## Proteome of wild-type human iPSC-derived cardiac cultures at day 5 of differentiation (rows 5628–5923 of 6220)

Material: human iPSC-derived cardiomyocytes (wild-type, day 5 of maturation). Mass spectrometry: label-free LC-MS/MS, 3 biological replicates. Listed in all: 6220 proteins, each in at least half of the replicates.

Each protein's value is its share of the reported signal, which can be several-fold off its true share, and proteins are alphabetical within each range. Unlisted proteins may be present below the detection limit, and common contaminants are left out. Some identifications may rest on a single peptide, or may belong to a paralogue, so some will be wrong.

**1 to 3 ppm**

| gene name | protein name |
| --- | --- |
| A1CF | APOBEC1 complementation factor |
| ABCA1 | Phospholipid-transporting ATPase ABCA1 |
| ABCB10 | ATP-binding cassette sub-family B member 10, mitochondrial |
| ABCD4 | Lysosomal cobalamin transporter ABCD4 |
| ACAD11 | Acyl-CoA dehydrogenase family member 11 |
| ACBD3 | Golgi resident protein GCP60 |
| ACOX2 | Peroxisomal acyl-coenzyme A oxidase 2 |
| ACP3 | Prostatic acid phosphatase |
| ACSL1 | Long-chain-fatty-acid--CoA ligase 1 |
| ADCY7 | Adenylate cyclase type 7 |
| ADD2 | Beta-adducin |
| AEBP1 | Adipocyte enhancer-binding protein 1 |
| ALG11 | GDP-Man:Man(3)GlcNAc(2)-PP-Dol alpha-1,2-mannosyltransferase |
| ALMS1 | Alstrom syndrome protein 1 |
| ALPK2 | Alpha-protein kinase 2 |
| ANPEP | Aminopeptidase N |
| AP4M1 | AP-4 complex subunit mu-1 |
| ARHGEF10L | Rho guanine nucleotide exchange factor 10-like protein |
| ARID4B | AT-rich interactive domain-containing protein 4B |
| ARSD | Arylsulfatase D |
| ASRGL1 | Isoaspartyl peptidase/L-asparaginase |
| ATL1 | Atlastin-1 |
| ATP1A2 | Sodium/potassium-transporting ATPase subunit alpha |
| ATP9A | Probable phospholipid-transporting ATPase IIA |
| BAZ2B | Bromodomain adjacent to zinc finger domain protein 2B |
| BHMT | Betaine--homocysteine S-methyltransferase 1 |
| BMP1 | Bone morphogenetic protein 1 |
| BMP5 | Bone morphogenetic protein 5 |
| BRMS1L | Breast cancer metastasis-suppressor 1-like protein |
| BTRC | Beta-transducin repeat containing isoform 4 |
| BUB1B | Mitotic checkpoint serine/threonine-protein kinase BUB1 beta |
| C2orf69 | Mitochondrial protein C2orf69 |
| C6orf120 | UPF0669 protein C6orf120 |
| C6orf89 | Bombesin receptor-activated protein C6orf89 |
| CALCOCO2 | Calcium-binding and coiled-coil domain-containing protein 2 |
| CASP7 | Caspase-7 |
| CASQ2 | Calsequestrin-2 |
| CBR4 | 3-oxoacyl-[acyl-carrier-protein] reductase |
| CCDC9 | Coiled-coil domain-containing protein 9 |
| CCND1 | G1/S-specific cyclin-D1 |
| CDC7 | Cell division cycle 7-related protein kinase |
| CEP162 | Centrosomal protein of 162 kDa |
| CEP250 | Centrosome-associated protein CEP250 |
| CHN2 | Beta chimaerin isoform B2-CHNdel ex7p-13p |
| CHST12 | Carbohydrate sulfotransferase 12 |
| CLIC3 | Chloride intracellular channel protein 3 |
| CLSPN | Claspin |
| CNNM2 | Metal transporter CNNM2 |
| CNTNAP1 | Contactin-associated protein 1 |
| COG4 | Component of oligomeric Golgi complex 4 |
| COG6 | Conserved oligomeric Golgi complex subunit 6 |
| COL18A1 | Collagen alpha-1(XVIII) chain |
| COL19A1 | Collagen alpha-1(XIX) chain |
| COL1A1 | Collagen alpha-1(I) chain |
| COPS7A | COP9 signalosome complex subunit 7a |
| COPS9 | COP9 signalosome complex subunit 9 |
| COQ3 | Ubiquinone biosynthesis O-methyltransferase, mitochondrial |
| CPE | Carboxypeptidase E |
| CPT1A | Carnitine O-palmitoyltransferase 1, liver isoform |
| CPTP | Ceramide-1-phosphate transfer protein |
| CPXM1 | Probable carboxypeptidase X1 |
| CRLF1 | Cytokine receptor-like factor 1 |
| CTBS | Di-N-acetylchitobiase |
| CTDSP1 | Protein-serine/threonine phosphatase |
| CTNNBIP1 | Beta-catenin-interacting protein 1 |
| CTTNBP2 | Cortactin-binding protein 2 |
| DAPK3 | Death-associated protein kinase 3 |
| DENND5A | DENN domain-containing protein 5A |
| DHCR7 | 7-dehydrocholesterol reductase |
| DHRSX | Polyprenol dehydrogenase |
| DIS3L | DIS3-like exonuclease 1 |
| DTL | Denticleless protein homolog |
| DUS2 | tRNA-dihydrouridine(20) synthase |
| DUSP9 | Dual specificity protein phosphatase 9 |
| DYM | Dymeclin |
| EML3 | Echinoderm microtubule-associated protein-like 3 |
| EOLA1 | Protein EOLA1 |
| EPHA2 | Ephrin type-A receptor 2 |
| ERBIN | Erbin |
| FAM32A | Protein FAM32A |
| FBN1 | Fibrillin-1 |
| FBP1 | Fructose-1,6-bisphosphatase 1 |
| FBXO11 | F-box only protein 11 |
| FBXO17 | F-box only protein 17 |
| FBXO28 | F-box only protein 28 |
| FBXW8 | F-box/WD repeat-containing protein 8 |
| FCHSD1 | F-BAR and double SH3 domains protein 1 |
| FEM1B | Protein fem-1 homolog B |
| FGGY | FGGY carbohydrate kinase domain-containing protein |
| FHIP2B | FHF complex subunit HOOK-interacting protein 2B |
| FHIT | Bis(5'-adenosyl)-triphosphatase |
| FIGN | Fidgetin |
| FILIP1 | Filamin-A-interacting protein 1 |
| FSBP | Fibrinogen silencer-binding protein |
| GARRE1 | Granule associated Rac and RHOG effector protein 1 |
| GDPD1 | Lysophospholipase D GDPD1 |
| GHITM | Growth hormone-inducible transmembrane protein |
| GIPC3 | PDZ domain-containing protein GIPC3 |
| GMPR | GMP reductase 1 |
| GNAI1 | Guanine nucleotide-binding protein G(i) subunit alpha-1 |
| GOLM1 | Golgi membrane protein 1 |
| GPD1 | Glycerol-3-phosphate dehydrogenase [NAD(+)], cytoplasmic |
| GTF2H3 | General transcription factor IIH subunit 3 |
| H6PD | GDH/6PGL endoplasmic bifunctional protein |
| HAAO | 3-hydroxyanthranilate 3,4-dioxygenase |
| HACD1 | Very-long-chain (3R)-3-hydroxyacyl-CoA dehydratase 1 |
| HAND1 | Heart- and neural crest derivatives-expressed protein 1 |
| HECA | Headcase protein homolog |
| HELB | DNA helicase B |
| HIC2 | Hypermethylated in cancer 2 protein |
| HIP1R | Huntingtin-interacting protein 1-related protein |
| HNF4A | Hepatocyte nuclear factor 4-alpha |
| HPN | Serine protease hepsin |
| HTRA1 | Serine protease HTRA1 |
| HTRA3 | Serine protease HTRA3 |
| ID1 | DNA-binding protein inhibitor ID-1 |
| IFT122 | Intraflagellar transport protein 122 homolog |
| IGFBP5 | Insulin-like growth factor-binding protein 5 |
| IKBKB | Inhibitor of nuclear factor kappa-B kinase subunit beta |
| INPP4B | Inositol polyphosphate 4-phosphatase type II |
| INTS8 | Integrator complex subunit 8 |
| ITGA1 | Integrin alpha-1 |
| ITPR1 | Inositol 1,4,5-trisphosphate receptor type 1 |
| KAT5 | Histone acetyltransferase KAT5 |
| KDM2A | Lysine-specific demethylase 2A |
| KDSR | 3-ketodihydrosphingosine reductase |
| KGD4 | Alpha-ketoglutarate dehydrogenase component 4 |
| KIF18B | Kinesin-like protein |
| KIF3C | Kinesin-like protein |
| KLC2 | Kinesin light chain 2 |
| KLHL1 | Kelch-like protein 1 |
| LIG4 | DNA ligase |
| LIX1L | LIX1-like protein |
| LMTK2 | Serine/threonine-protein kinase LMTK2 |
| LPCAT4 | Lysophospholipid acyltransferase LPCAT4 |
| LRPAP1 | Alpha-2-macroglobulin receptor-associated protein |
| LRRC17 | Leucine-rich repeat-containing protein 17 |
| LZTS2 | Leucine zipper putative tumor suppressor 2 |
| MAD2L1BP | MAD2L1-binding protein |
| MAD2L2 | Mitotic spindle assembly checkpoint protein MAD2B |
| MAN1A1 | Mannosyl-oligosaccharide 1,2-alpha-mannosidase IA |
| MAPK8IP3 | C-Jun-amino-terminal kinase-interacting protein 3 |
| MAPKAPK3 | MAP kinase-activated protein kinase 3 |
| MAZ | Myc-associated zinc finger protein |
| MCAM | Cell surface glycoprotein MUC18 |
| MEAF6 | Chromatin modification-related protein MEAF6 |
| MEF2C | Myocyte-specific enhancer factor 2C |
| MGLL | Monoglyceride lipase |
| MICAL2 | [F-actin]-monooxygenase MICAL2 |
| MICU2 | Calcium uptake protein 2, mitochondrial |
| MIDEAS | Mitotic deacetylase-associated SANT domain protein |
| MIGA1 | Mitoguardin 1 |
| MINDY1 | Ubiquitin carboxyl-terminal hydrolase MINDY-1 |
| MMAB | Corrinoid adenosyltransferase MMAB |
| MMACHC | Cyanocobalamin reductase / alkylcobalamin dealkylase |
| MOCS3 | Adenylyltransferase and sulfurtransferase MOCS3 |
| MOXD1 | DBH-like monooxygenase protein 1 |
| MPHOSPH8 | M-phase phosphoprotein 8 |
| MPPED2 | Metallophosphoesterase MPPED2 |
| MROH1 | Maestro heat-like repeat-containing protein family member 1 |
| MRPL18 | Large ribosomal subunit protein uL18m |
| MRPL49 | Large ribosomal subunit protein mL49 |
| MT-ND2 | NADH-ubiquinone oxidoreductase chain 2 |
| MTFMT | Methionyl-tRNA formyltransferase, mitochondrial |
| MTHFR | Methylenetetrahydrofolate reductase |
| MTMR1 | Phosphatidylinositol-3,5-bisphosphate 3-phosphatase |
| MYO19 | Unconventional myosin-XIX |
| NAIF1 | Nuclear apoptosis-inducing factor 1 |
| NAXD | ATP-dependent (S)-NAD(P)H-hydrate dehydratase |
| NAXE | NAD(P)H-hydrate epimerase |
| NBEA | Neurobeachin |
| NCCRP1 | F-box only protein 50 |
| NDUFAF5 | Arginine-hydroxylase NDUFAF5, mitochondrial |
| NEO1 | Neogenin |
| NFATC2IP | NFATC2-interacting protein |
| NFIA | Nuclear factor 1 |
| NFKBIE | NF-kappa-B inhibitor epsilon |
| NPR2 | Atrial natriuretic peptide receptor 2 |
| NPRL2 | GATOR1 complex protein NPRL2 |
| NUB1 | NEDD8 ultimate buster 1 |
| OGDHL | 2-oxoglutarate dehydrogenase-like, mitochondrial |
| OGFOD2 | 2-oxoglutarate and iron-dependent oxygenase domain-containing protein 2 |
| OPTN | Optineurin |
| OSBPL2 | Oxysterol-binding protein |
| PDE4D | Phosphodiesterase |
| PDE7A | High affinity 3',5'-cyclic-AMP phosphodiesterase 7A |
| PDE9A | High affinity cGMP-specific 3',5'-cyclic phosphodiesterase 9A |
| PDK2 | [Pyruvate dehydrogenase (acetyl-transferring)] kinase isozyme 2, mitochondrial |
| PDLIM4 | PDZ and LIM domain protein 4 |
| PDZK1 | Na(+)/H(+) exchange regulatory cofactor NHE-RF3 |
| PHAX | Phosphorylated adapter RNA export protein |
| PLA2G15 | Phospholipase A2 group XV |
| PLCB4 | 1-phosphatidylinositol 4,5-bisphosphate phosphodiesterase beta-4 |
| PLEKHH3 | Pleckstrin homology domain-containing family H member 3 |
| PODN | Podocan |
| POPDC1 | Popeye domain-containing protein 1 |
| PPP1R13B | Apoptosis-stimulating of p53 protein 1 |
| PPP2R3C | Serine/threonine-protein phosphatase 2A regulatory subunit B'' subunit gamma |
| PRKACB | cAMP-dependent protein kinase |
| PRKAG2 | 5'-AMP-activated protein kinase subunit gamma-2 |
| PTPRS | Protein-tyrosine-phosphatase |
| PYGO2 | Pygopus homolog 2 |
| RAB38 | Ras-related protein Rab |
| RAD54L2 | Helicase ARIP4 |
| RB1 | Retinoblastoma-associated protein |
| RECQL5 | ATP-dependent DNA helicase Q5 |
| REEP6 | Receptor expression-enhancing protein 6 |
| RELN | Reelin |
| RFX1 | MHC class II regulatory factor RFX1 |
| RNF17 | RING finger protein 17 |
| RNF31 | E3 ubiquitin-protein ligase RNF31 |
| RPRD2 | Regulation of nuclear pre-mRNA domain-containing protein 2 |
| RPS27L | Ribosomal protein eS27-like |
| RPS6KC1 | Non-specific serine/threonine protein kinase |
| RSPRY1 | RING finger and SPRY domain-containing protein 1 |
| RTKN2 | Rhotekin-2 |
| SCG2 | Manserin |
| SDHAF2 | Succinate dehydrogenase assembly factor 2, mitochondrial |
| SDHD | Succinate dehydrogenase [ubiquinone] cytochrome b small subunit, mitochondrial |
| SERBP1 | SERPINE1 mRNA-binding protein 1 |
| SESTD1 | SEC14 domain and spectrin repeat-containing protein 1 |
| SETD6 | N-lysine methyltransferase SETD6 |
| SFXN4 | Sideroflexin-4 |
| SIK3 | Non-specific serine/threonine protein kinase |
| SIL1 | Nucleotide exchange factor SIL1 |
| SIRT2 | NAD-dependent protein deacetylase sirtuin-2 |
| SLC26A6 | Solute carrier family 26 member 6 |
| SLC27A2 | Long-chain fatty acid transport protein 2 |
| SMPX | Small muscular protein |
| SMURF2 | E3 ubiquitin-protein ligase SMURF2 |
| SMYD1 | Histone-lysine N-methyltransferase SMYD1 |
| SMYD2 | N-lysine methyltransferase SMYD2 |
| SNAPC1 | snRNA-activating protein complex subunit 1 |
| SNTA1 | Alpha-1-syntrophin |
| SNX30 | Sorting nexin-30 |
| SORCS1 | VPS10 domain-containing receptor SorCS1 |
| SOS2 | Son of sevenless homolog 2 |
| SPEG | Striated muscle preferentially expressed protein kinase |
| SPEN | Msx2-interacting protein |
| SPTB | Spectrin beta chain, erythrocytic |
| ST18 | Suppression of tumorigenicity 18 protein |
| STRIP2 | Striatin-interacting protein 2 |
| SYT2 | Synaptotagmin-2 |
| TAF7 | Transcription initiation factor TFIID subunit 7 |
| TANK | TRAF family member-associated NF-kappa-B activator |
| TBC1D4 | TBC1 domain family member 4 |
| TBX20 | T-box transcription factor TBX20 |
| TCEA2 | TCEA2 protein |
| TCEA3 | Transcription elongation factor A protein 3 |
| TCF12 | Transcription factor 12 |
| THAP4 | Peroxynitrite isomerase THAP4 |
| TIMP3 | Metalloproteinase inhibitor 3 |
| TMBIM6 | Bax inhibitor 1 |
| TMEM109 | Voltage-gated monoatomic cation channel TMEM109 |
| TMEM68 | Transmembrane protein 68 |
| TNC | Tenascin |
| TRAF4 | TNF receptor-associated factor 4 |
| TRAF7 | E3 ubiquitin-protein ligase TRAF7 |
| TRIM16 | Tripartite motif-containing protein 16 |
| TRIM45 | Tripartite motif-containing protein 45 |
| TRIM63 | E3 ubiquitin-protein ligase TRIM63 |
| TRIM9 | E3 ubiquitin-protein ligase TRIM9 |
| TRIT1 | tRNA dimethylallyltransferase |
| TRMT2B | tRNA (uracil-5-)-methyltransferase homolog B |
| TSC1 | Hamartin |
| TTC21B | Tetratricopeptide repeat protein 21B |
| TYMS | Thymidylate synthase |
| UAP1L1 | UDP-N-acetylhexosamine pyrophosphorylase-like protein 1 |
| UBTFL1 | Upstream-binding factor 1-like protein 1 |
| UCK1 | Uridine-cytidine kinase 1 |
| UEVLD | Ubiquitin-conjugating enzyme E2 variant 3 |
| UHRF1BP1 | Chromosome 6 open reading frame 107, isoform CRA_b |
| UQCRQ | Cytochrome b-c1 complex subunit 8 |
| USP12 | Ubiquitin carboxyl-terminal hydrolase 12 |
| USP25 | Ubiquitin carboxyl-terminal hydrolase 25 |
| USP36 | Ubiquitin carboxyl-terminal hydrolase |
| VEZF1 | Vascular endothelial zinc finger 1 |
| VPS8 | Vacuolar protein sorting-associated protein 8 homolog |
| WRAP73 | WD repeat-containing protein WRAP73 |
| WWC2 | Protein WWC2 |
| WWP1 | NEDD4-like E3 ubiquitin-protein ligase WWP1 |
| XPR1 | Solute carrier family 53 member 1 |
| XYLB | Xylulose kinase |
| ZDHHC7 | Palmitoyltransferase ZDHHC7 |
| ZFYVE16 | Zinc finger FYVE domain-containing protein 16 |
| ZNF131 | Zinc finger protein 131 |
| ZNF225 | Zinc finger protein 225 |
| ZNF260 | Zinc finger protein 260 |
| ZNF598 | E3 ubiquitin-protein ligase ZNF598 |
| ZNF611 | Zinc finger protein 611 |
| ZNF660 | Zinc finger protein 660 |
| ZNF740 | Zinc finger protein 740 |
| ZNF768 | Zinc finger protein 768 |
| ZNF800 | Zinc finger protein 800 |
| ZRANB2 | Zinc finger Ran-binding domain-containing protein 2 |
| ZYG11B | Protein zyg-11 homolog B |